## Maltopentaose

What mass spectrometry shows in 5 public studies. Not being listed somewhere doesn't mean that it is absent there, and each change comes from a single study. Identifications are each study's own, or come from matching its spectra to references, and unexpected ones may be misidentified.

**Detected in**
* fruit (Eriobotrya japonica)  1 study
* liver (Homo sapiens)  1 study
* lung (Mus musculus)  1 study
* cecal contents (Mus musculus)  1 study
* cecal contents (Mus musculus with Clostridioides difficile)  1 study
* right ventricle (Rattus norvegicus)  1 study

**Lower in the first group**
* cecal content of cefoperazone-treated adult C57BL/6 mice; 24 h after C. difficile challenge vs before challenge: 2.5-fold (n=7)
* cecal content of cefoperazone-treated adult C57BL/6 mice; 30 h after C. difficile challenge vs before challenge: 8.1-fold (n=7)
* lungs of 10-week-old female WT C57BL/6J mice; ozone (2 ppm, 3 h) vs room air in WT mice: 2-fold (n=8)